Title: NLRP14 – NACHT, LRR and PYD domains-containing protein 14, Homo sapiens [Q86W24]

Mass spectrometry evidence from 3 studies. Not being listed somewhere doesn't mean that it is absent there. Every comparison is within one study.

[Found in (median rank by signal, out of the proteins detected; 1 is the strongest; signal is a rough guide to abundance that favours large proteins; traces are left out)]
  oocytes; #100 of 1900 (1 study)
  germinal vesicle oocytes; #890 of 6000 (1 study)
  2-cell embryo; #1000 of 6100 (1 study)
  blastocyst; #1000 of 5800 (1 study)
  HUVEC; #3500 of 6500 (1 study)